# Caenorhabditis elegans ethanolamine-phosphate cytidylyltransferase (CELE_Y37E3.11)

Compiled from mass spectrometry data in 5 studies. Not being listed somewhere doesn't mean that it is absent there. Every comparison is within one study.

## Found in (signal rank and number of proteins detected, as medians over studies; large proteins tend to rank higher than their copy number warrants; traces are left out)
* larva: #1600 of 3300 (1 study)
* young adult: #2400 of 5400 (1 study)
* whole body: #2300 of 5100 (3 studies, 1900 to 2500)
* dauer larva: #2200 of 3100 (1 study)

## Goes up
* daf-2(e1370) vs wild type, both at day 15 of adulthood, in whole adult C. elegans worms: 3.8x (n=4)